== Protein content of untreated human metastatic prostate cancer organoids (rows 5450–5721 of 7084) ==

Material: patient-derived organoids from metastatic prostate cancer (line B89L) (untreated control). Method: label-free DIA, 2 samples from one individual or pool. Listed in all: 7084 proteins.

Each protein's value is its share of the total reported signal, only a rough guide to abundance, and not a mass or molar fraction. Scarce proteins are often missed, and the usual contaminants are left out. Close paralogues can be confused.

- ACOT11 Acyl-coenzyme A thioesterase 11	8.1 ppm
- MED6 Mediator of RNA polymerase II transcription subunit 6	8.1 ppm
- PIGN GPI ethanolamine phosphate transferase 1	8.1 ppm
- URB2 Unhealthy ribosome biogenesis protein 2 homolog	8.1 ppm
- VWA2 von Willebrand factor A domain-containing protein 2	8.1 ppm
- RNF25 E3 ubiquitin-protein ligase RNF25	8.1 ppm
- RBBP8NL RBBP8 N-terminal-like protein	8 ppm
- ZNF592 Zinc finger protein 592	8 ppm
- UBE2F NEDD8-conjugating enzyme UBE2F	8 ppm
- SYT17 Synaptotagmin-17	8 ppm
- CCDC9B Coiled-coil domain-containing protein 9B	8 ppm, seen in 1 of 2
- RWDD4 RWD domain-containing protein 4	8 ppm
- GDAP1 Ganglioside-induced differentiation-associated protein 1	8 ppm
- COMMD5 COMM domain-containing protein 5	8 ppm
- VLDLR Very low-density lipoprotein receptor	8 ppm
- AKAP11 A-kinase anchor protein 11	8 ppm
- ENTPD2 Ectonucleoside triphosphate diphosphohydrolase 2	8 ppm
- TIMP1 Metalloproteinase inhibitor 1	8 ppm
- ERCC5 DNA excision repair protein ERCC-5	8 ppm
- FBN2 Fibrillin-2	8 ppm
- TRIM27 Zinc finger protein RFP	8 ppm
- GAN Gigaxonin	7.9 ppm
- MTMR14 Phosphatidylinositol-3,5-bisphosphate 3-phosphatase MTMR14	7.9 ppm
- SEMA3F Semaphorin-3F	7.9 ppm
- CALD1 Caldesmon	7.9 ppm
- DNAJC16 DnaJ homolog subfamily C member 16	7.9 ppm
- MTCL2 Microtubule cross-linking factor 2	7.9 ppm
- ANXA6 Annexin A6	7.9 ppm
- ANKRD17 Ankyrin repeat domain-containing protein 17	7.9 ppm
- JMJD6 Bifunctional arginine demethylase and lysyl-hydroxylase JMJD6	7.9 ppm
- IPO8 Importin-8	7.9 ppm
- LRRC8A Volume-regulated anion channel subunit LRRC8A	7.9 ppm
- CBX4 E3 SUMO-protein ligase CBX4	7.9 ppm
- CDC37L1 Hsp90 co-chaperone Cdc37-like 1	7.9 ppm
- NDE1 Nuclear distribution protein nudE homolog 1	7.9 ppm
- TOX3/TOX4 TOX high mobility group box family member 3	7.9 ppm
- MED4 Mediator of RNA polymerase II transcription subunit 4	7.9 ppm
- SPDEF SAM pointed domain-containing Ets transcription factor	7.9 ppm
- TRAF4 TNF receptor-associated factor 4	7.9 ppm
- DDX49 Probable ATP-dependent RNA helicase DDX49	7.9 ppm
- IGBP1 Immunoglobulin-binding protein 1	7.8 ppm
- CCDC43 Coiled-coil domain-containing protein 43	7.8 ppm
- NDC80 Kinetochore protein NDC80 homolog	7.8 ppm
- SLPI Antileukoproteinase	7.8 ppm
- ODC1 Ornithine decarboxylase	7.8 ppm
- RGL2 Ral guanine nucleotide dissociation stimulator-like 2	7.8 ppm
- SUCO SUN domain-containing ossification factor	7.8 ppm
- BACE2 Beta-secretase 2	7.8 ppm
- POP4 Ribonuclease P protein subunit p29	7.8 ppm
- USP40 Ubiquitin carboxyl-terminal hydrolase 40	7.8 ppm
- TUBB2B Tubulin beta-2B chain	7.8 ppm
- CELSR2 Cadherin EGF LAG seven-pass G-type receptor 2	7.8 ppm
- MTG2 Mitochondrial ribosome-associated GTPase 2	7.8 ppm
- DENND4A C-myc promoter-binding protein	7.8 ppm
- SIM2 Single-minded homolog 2	7.8 ppm
- ISY1 Pre-mRNA-splicing factor ISY1 homolog	7.8 ppm
- EIF2AK3 Eukaryotic translation initiation factor 2-alpha kinase 3	7.8 ppm
- POLA1 DNA polymerase alpha catalytic subunit	7.8 ppm
- IQGAP3 Ras GTPase-activating-like protein IQGAP3	7.8 ppm
- RCHY1 RING finger and CHY zinc finger domain-containing protein 1	7.8 ppm
- CFB Complement factor B	7.8 ppm
- CHD9/CHD8/CHD7 Chromodomain-helicase-DNA-binding protein 9	7.8 ppm
- MIER1 Mesoderm induction early response protein 1	7.7 ppm
- STAT5A/STAT5B Signal transducer and activator of transcription 5A	7.7 ppm
- DLG5 Disks large homolog 5	7.7 ppm
- MFSD1 Lysosomal dipeptide transporter MFSD1	7.7 ppm
- GALNT17 Polypeptide N-acetylgalactosaminyltransferase 17	7.7 ppm
- NAV1 Neuron navigator 1	7.7 ppm
- IGSF8 Immunoglobulin superfamily member 8	7.7 ppm
- B4GALT4 Beta-1,4-galactosyltransferase 4	7.7 ppm
- KIF20A Kinesin-like protein KIF20A	7.7 ppm
- DFFB DNA fragmentation factor subunit beta	7.7 ppm, seen in 1 of 2
- QPRT Nicotinate-nucleotide pyrophosphorylase [carboxylating]	7.7 ppm
- SLC7A6OS Probable RNA polymerase II nuclear localization protein SLC7A6OS	7.7 ppm
- DDX20 Probable ATP-dependent RNA helicase DDX20	7.7 ppm
- ZBTB21 Zinc finger and BTB domain-containing protein 21	7.7 ppm
- MED20 Mediator of RNA polymerase II transcription subunit 20	7.7 ppm
- IL1R1 Interleukin-1 receptor type 1	7.7 ppm
- PHYKPL 5-phosphohydroxy-L-lysine phospho-lyase	7.7 ppm
- ASAP3 Arf-GAP with SH3 domain, ANK repeat and PH domain-containing protein 3	7.7 ppm
- TUBGCP4 Gamma-tubulin complex component 4	7.7 ppm
- IQSEC1 IQ motif and SEC7 domain-containing protein 1	7.7 ppm
- PTK2B Protein-tyrosine kinase 2-beta	7.7 ppm
- C11orf52 Uncharacterized protein C11orf52	7.6 ppm
- AMOT Angiomotin	7.6 ppm
- DUSP12 Dual specificity protein phosphatase 12	7.6 ppm
- NTAN1 Protein N-terminal asparagine amidohydrolase	7.6 ppm
- POT1 Protection of telomeres protein 1	7.6 ppm
- ZFYVE1 Zinc finger FYVE domain-containing protein 1	7.6 ppm
- YRDC Threonylcarbamoyl-AMP synthase	7.6 ppm
- NCAPH Condensin complex subunit 2	7.6 ppm
- FBXO38 F-box only protein 38	7.6 ppm
- SGMS1 Phosphatidylcholine:ceramide cholinephosphotransferase 1	7.6 ppm
- TRIM68 E3 ubiquitin-protein ligase TRIM68	7.6 ppm
- DCP2 m7GpppN-mRNA hydrolase	7.6 ppm
- IKBIP Inhibitor of nuclear factor kappa-B kinase-interacting protein	7.6 ppm
- LAMA4 Laminin subunit alpha-4	7.6 ppm
- PANK2 Pantothenate kinase 2, mitochondrial	7.6 ppm
- ASB9 Ankyrin repeat and SOCS box protein 9	7.6 ppm
- HERC1 Probable E3 ubiquitin-protein ligase HERC1	7.6 ppm
- IMP3 U3 small nucleolar ribonucleoprotein protein IMP3	7.6 ppm
- HDGFL3 Hepatoma-derived growth factor-related protein 3	7.6 ppm
- NSMCE4A Non-structural maintenance of chromosomes element 4 homolog A	7.6 ppm
- KANK2 KN motif and ankyrin repeat domain-containing protein 2	7.5 ppm
- ZDHHC17 Palmitoyltransferase ZDHHC17	7.5 ppm
- NMNAT1 Nicotinamide/nicotinic acid mononucleotide adenylyltransferase 1	7.5 ppm
- ISCA1 Iron-sulfur cluster assembly 1 homolog, mitochondrial	7.5 ppm
- TCF12 Transcription factor 12	7.5 ppm
- XRCC4 DNA repair protein XRCC4	7.5 ppm
- NUP37 Nucleoporin Nup37	7.5 ppm
- TBP TATA-box-binding protein	7.5 ppm
- PAN2 PAN2-PAN3 deadenylation complex catalytic subunit PAN2	7.5 ppm
- TARBP2 RISC-loading complex subunit TARBP2	7.5 ppm
- DYNLT3 Dynein light chain Tctex-type 3	7.5 ppm
- CEP97 Centrosomal protein of 97 kDa	7.5 ppm
- CHM Rab proteins geranylgeranyltransferase component A 1	7.5 ppm
- FGFR1OP2 FGFR1 oncogene partner 2	7.5 ppm
- ORC5 Origin recognition complex subunit 5	7.5 ppm
- HEXIM2 Protein HEXIM2	7.5 ppm
- IP6K1 Inositol hexakisphosphate kinase 1	7.5 ppm
- MEF2D Myocyte-specific enhancer factor 2D	7.5 ppm
- TTC39A Tetratricopeptide repeat protein 39A	7.5 ppm
- RPGR X-linked retinitis pigmentosa GTPase regulator	7.5 ppm
- UTP25 U3 small nucleolar RNA-associated protein 25 homolog	7.5 ppm
- SRFBP1 Serum response factor-binding protein 1	7.5 ppm
- PPP4R1 Serine/threonine-protein phosphatase 4 regulatory subunit 1	7.5 ppm
- LRP1 Prolow-density lipoprotein receptor-related protein 1	7.4 ppm
- ZNF574 Zinc finger protein 574	7.4 ppm
- IKBKG NF-kappa-B essential modulator	7.4 ppm
- CPEB4 Cytoplasmic polyadenylation element-binding protein 4	7.4 ppm
- VAMP4 Vesicle-associated membrane protein 4	7.4 ppm
- ZHX2 Zinc fingers and homeoboxes protein 2	7.4 ppm
- MTARC1 Mitochondrial amidoxime-reducing component 1	7.4 ppm
- NAA30 N-alpha-acetyltransferase 30	7.4 ppm
- MPDU1 Mannose-P-dolichol utilization defect 1 protein	7.4 ppm
- GALNS N-acetylgalactosamine-6-sulfatase	7.4 ppm
- FOXRED2 FAD-dependent oxidoreductase domain-containing protein 2	7.4 ppm
- PTPN9 Tyrosine-protein phosphatase non-receptor type 9	7.4 ppm
- ACTR3B Actin-related protein 3B	7.4 ppm
- PPP1R13B Apoptosis-stimulating of p53 protein 1	7.4 ppm
- C4B Complement C4-B	7.4 ppm
- INPP4A Inositol polyphosphate-4-phosphatase type I A	7.4 ppm
- SLC38A2 Sodium-coupled neutral amino acid symporter 2	7.4 ppm
- CAAP1 Caspase activity and apoptosis inhibitor 1	7.4 ppm
- CTU2 Cytoplasmic tRNA 2-thiolation protein 2	7.4 ppm
- RBM45 RNA-binding protein 45	7.4 ppm
- ABHD13 Protein ABHD13	7.3 ppm
- TRMT61A tRNA (adenine(58)-N(1))-methyltransferase catalytic subunit TRMT61A	7.3 ppm
- ALS2 Alsin	7.3 ppm
- ADCY6 Adenylate cyclase type 6	7.3 ppm
- PIK3C2B Phosphatidylinositol 4-phosphate 3-kinase C2 domain-containing subunit beta	7.3 ppm
- ALAS1 5-aminolevulinate synthase, non-specific, mitochondrial	7.3 ppm
- BCR Breakpoint cluster region protein	7.3 ppm
- C19orf53 Leydig cell tumor 10 kDa protein homolog	7.3 ppm
- OTUD4 OTU domain-containing protein 4	7.3 ppm
- TDG G/T mismatch-specific thymine DNA glycosylase	7.3 ppm
- GGT6 Glutathione hydrolase 6	7.3 ppm
- TOP3A DNA topoisomerase 3-alpha	7.3 ppm
- LEF1 Lymphoid enhancer-binding factor 1	7.3 ppm
- POGK Pogo transposable element with KRAB domain	7.3 ppm
- TANK TRAF family member-associated NF-kappa-B activator	7.3 ppm
- CHAF1B Chromatin assembly factor 1 subunit B	7.3 ppm
- BBS2 BBSome complex member BBS2	7.3 ppm
- SPART Spartin	7.3 ppm
- UTP3 Something about silencing protein 10	7.3 ppm
- WDR74 WD repeat-containing protein 74	7.3 ppm
- HERC2 E3 ubiquitin-protein ligase HERC2	7.2 ppm
- SGK3 Serine/threonine-protein kinase Sgk3	7.2 ppm
- NDUFAF3 NADH dehydrogenase [ubiquinone] 1 alpha subcomplex assembly factor 3	7.2 ppm
- MAST4 Microtubule-associated serine/threonine-protein kinase 4	7.2 ppm
- NCOA3 Nuclear receptor coactivator 3	7.2 ppm
- PSEN2 Presenilin-2	7.2 ppm
- NDNF Protein NDNF	7.2 ppm
- CXXC1 CXXC-type zinc finger protein 1	7.2 ppm
- SLC33A1 Acetyl-coenzyme A transporter 1	7.2 ppm
- TIMM8A Mitochondrial import inner membrane translocase subunit Tim8 A	7.2 ppm
- DDX28 Probable ATP-dependent RNA helicase DDX28	7.2 ppm
- MYH4 Myosin-4	7.2 ppm
- MED24 Mediator of RNA polymerase II transcription subunit 24	7.2 ppm
- ANAPC1 Anaphase-promoting complex subunit 1	7.2 ppm
- MTHFR Methylenetetrahydrofolate reductase (NADPH)	7.2 ppm
- GLE1 mRNA export factor GLE1	7.2 ppm
- WDR24 GATOR2 complex protein WDR24	7.2 ppm
- PRCC Proline-rich protein PRCC	7.2 ppm
- SMOC2 SPARC-related modular calcium-binding protein 2	7.2 ppm
- CETN3 Centrin-3	7.2 ppm, seen in 1 of 2
- ARHGEF40 Rho guanine nucleotide exchange factor 40	7.1 ppm
- NFKBIB NF-kappa-B inhibitor beta	7.1 ppm
- MAP7D1 MAP7 domain-containing protein 1	7.1 ppm
- SYF2 Pre-mRNA-splicing factor SYF2	7.1 ppm
- UPRT Uracil phosphoribosyltransferase homolog	7.1 ppm
- KLC3 Kinesin light chain 3	7.1 ppm
- PHF12 PHD finger protein 12	7.1 ppm
- GINS1 DNA replication complex GINS protein PSF1	7.1 ppm
- SGPP1 Sphingosine-1-phosphate phosphatase 1	7.1 ppm
- FIG4 Polyphosphoinositide phosphatase	7.1 ppm
- ATP13A2 Polyamine-transporting ATPase 13A2	7.1 ppm
- DNAL1 Dynein axonemal light chain 1	7.1 ppm
- ORMDL2 ORM1-like protein 2	7.1 ppm
- NCBP2AS2 Protein NCBP2AS2	7.1 ppm
- GCFC2 Intron Large complex component GCFC2	7.1 ppm
- MEI4 Meiosis-specific protein MEI4	7.1 ppm
- BLTP2 Bridge-like lipid transfer protein family member 2	7.1 ppm
- ANKRD27 Ankyrin repeat domain-containing protein 27	7 ppm
- SHANK2 SH3 and multiple ankyrin repeat domains protein 2	7 ppm
- USP22 Ubiquitin carboxyl-terminal hydrolase 22	7 ppm
- SPG11 Spatacsin	7 ppm
- CHCHD7 Coiled-coil-helix-coiled-coil-helix domain-containing protein 7	7 ppm
- CCDC28A Coiled-coil domain-containing protein 28A	7 ppm
- DIP2C Disco-interacting protein 2 homolog C	7 ppm
- KDM4C Lysine-specific demethylase 4C	7 ppm
- NARF Nuclear prelamin A recognition factor	7 ppm
- MEN1 Menin	7 ppm
- MAX Protein max	7 ppm
- CPQ Carboxypeptidase Q	7 ppm
- GORAB RAB6-interacting golgin	7 ppm
- ACOT7 Cytosolic acyl coenzyme A thioester hydrolase	7 ppm
- FER Tyrosine-protein kinase Fer	7 ppm
- NANP N-acylneuraminate-9-phosphatase	6.9 ppm
- GLMN Glomulin	6.9 ppm
- RERE Arginine-glutamic acid dipeptide repeats protein	6.9 ppm
- FAM83E Protein FAM83E	6.9 ppm
- DYNC2LI1 Cytoplasmic dynein 2 light intermediate chain 1	6.9 ppm
- GLIPR2 Golgi-associated plant pathogenesis-related protein 1	6.9 ppm
- C15orf40 UPF0235 protein C15orf40	6.9 ppm
- RNASE4 Ribonuclease 4	6.9 ppm
- PAM Peptidyl-glycine alpha-amidating monooxygenase	6.9 ppm
- FOXK2 Forkhead box protein K2	6.9 ppm
- KIF22 Kinesin-like protein KIF22	6.9 ppm
- SLC41A3 Solute carrier family 41 member 3	6.9 ppm
- SFXN3 Sideroflexin-3	6.9 ppm
- PRIM2 DNA primase large subunit	6.9 ppm
- KLHL22 Kelch-like protein 22	6.9 ppm
- MOB3A MOB kinase activator 3A	6.9 ppm
- MAZ Myc-associated zinc finger protein	6.9 ppm
- YOD1 Ubiquitin thioesterase OTU1	6.9 ppm
- CUEDC1 CUE domain-containing protein 1	6.8 ppm
- CDK12 Cyclin-dependent kinase 12	6.8 ppm
- SC5D Lathosterol oxidase	6.8 ppm
- WNK2 Serine/threonine-protein kinase WNK2	6.8 ppm
- NSA2 Ribosome biogenesis protein NSA2 homolog	6.8 ppm
- BACH1 Transcription regulator protein BACH1	6.8 ppm
- TFAP2C Transcription factor AP-2 gamma	6.8 ppm
- STYXL2 Serine/threonine/tyrosine-interacting-like protein 2	6.8 ppm
- PDZRN3 E3 ubiquitin-protein ligase PDZRN3	6.8 ppm
- GTPBP2 GTP-binding protein 2	6.8 ppm
- MDK Midkine	6.8 ppm
- WDR89 WD repeat-containing protein 89	6.8 ppm
- UBE2C Ubiquitin-conjugating enzyme E2 C	6.8 ppm
- KCTD21 BTB/POZ domain-containing protein KCTD21	6.8 ppm
- RAB29 Ras-related protein Rab-7L1	6.8 ppm
- CWC27 Spliceosome-associated protein CWC27 homolog	6.8 ppm
- MAPK7 Mitogen-activated protein kinase 7	6.8 ppm
- KIAA1671 Uncharacterized protein KIAA1671	6.8 ppm
- DGKZ Diacylglycerol kinase zeta	6.8 ppm
- COX19 Cytochrome c oxidase assembly protein COX19	6.8 ppm
- UTP11 Probable U3 small nucleolar RNA-associated protein 11	6.7 ppm
- SAP30 Histone deacetylase complex subunit SAP30	6.7 ppm
- ABL1 Tyrosine-protein kinase ABL1	6.7 ppm
- PISD Phosphatidylserine decarboxylase proenzyme, mitochondrial	6.7 ppm
- DUOX1 Dual oxidase 1	6.7 ppm
- TOR3A Torsin-3A	6.7 ppm
- TEFM Transcription elongation factor, mitochondrial	6.7 ppm
- LIMK2 LIM domain kinase 2	6.7 ppm
- DAPK2 Death-associated protein kinase 2	6.7 ppm
- TSEN34 tRNA-splicing endonuclease subunit Sen34	6.7 ppm
- ATP2C2 Calcium-transporting ATPase type 2C member 2	6.7 ppm
- IMPA2 Inositol monophosphatase 2	6.7 ppm
- PHLDB3 Pleckstrin homology-like domain family B member 3	6.7 ppm
- PDLIM4 PDZ and LIM domain protein 4	6.7 ppm
- KIF1C Kinesin-like protein KIF1C	6.7 ppm
- IFT122 Intraflagellar transport protein 122 homolog	6.7 ppm